**Equus caballus NUMA1 (Nuclear mitotic apparatus protein 1)**

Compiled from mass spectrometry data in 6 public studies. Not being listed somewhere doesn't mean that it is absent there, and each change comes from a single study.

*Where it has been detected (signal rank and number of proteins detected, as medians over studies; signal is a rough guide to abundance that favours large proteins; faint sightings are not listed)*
• dental pulp | rank 410 of 880 (1 study)
• right atrium | rank 990 of 4800 (1 study)
• left ventricle | rank 1000 of 4500 (1 study)
• myofibroblasts | rank 870 of 3200 (1 study)
• right ventricle | rank 1000 of 4600 (1 study)
• left atrium | rank 1100 of 4500 (1 study)
• superficial digital flexor tendon | rank 1300 of 4600 (1 study)
• deep digital flexor tendon | rank 1300 of 3900 (1 study)
• articular cartilage | rank 1300 of 3000 (1 study)
• endometrium | rank 1200 of 2000 (1 study)
• common digital extensor tendon | rank 1800 of 3800 (1 study)

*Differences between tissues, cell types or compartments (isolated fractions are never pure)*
• deep digital flexor tendon vs common digital extensor tendon — Equus caballus — 1.5× higher (n=19)
• superficial digital flexor tendon vs common digital extensor tendon — Equus caballus — 1.6× higher (n=19)